# XP_020943263.1 – serine/arginine-rich splicing factor 7 isoform X6, Sus scrofa

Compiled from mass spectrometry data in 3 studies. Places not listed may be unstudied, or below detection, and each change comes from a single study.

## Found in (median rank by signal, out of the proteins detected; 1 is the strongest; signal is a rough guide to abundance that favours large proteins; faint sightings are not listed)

- muscle satellite cells; rank 580 of 2700 (1 study)
- heart; rank 800 of 1700 (1 study)
- skeletal muscle (upper arm); rank 810 of 1600 (1 study)
- skeletal muscle (thigh); rank 870 of 1700 (1 study)
- skeletal muscle; rank 1100 of 2100 (1 study)